Title: Vitis vinifera PFK, ATP-dependent 6-phosphofructokinase [A5BPE1]

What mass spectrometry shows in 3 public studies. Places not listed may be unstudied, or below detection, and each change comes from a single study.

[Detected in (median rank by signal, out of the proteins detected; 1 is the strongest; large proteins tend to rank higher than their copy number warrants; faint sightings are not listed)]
• leaf petiole (Vitis vinifera with Grapevine red blotch virus)  rank 690 of 4000 (1 study)
• berry mesocarp  rank 500 of 1400 (1 study)
• leaf petiole  rank 910 of 3900 (1 study)
• young leaf (Vitis vinifera with Grapevine red blotch virus)  rank 840 of 2400 (1 study)
• young leaf  rank 870 of 2400 (1 study)
• leaf (Vitis vinifera with Grapevine red blotch virus)  rank 1000 of 3000 (1 study)
• leaf  rank 1100 of 2900 (1 study)
• berry skin (Vitis vinifera with Vitis berlandieri with Vitis riparia)  rank 690 of 1000 (1 study)

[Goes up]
• berry mesocarp of Niagara Rosada grapevine | veraison vs pre-veraison | 3.2× (n=3)
• berry mesocarp of Niagara Rosada grapevine | post-veraison vs pre-veraison | 3.5× (n=3)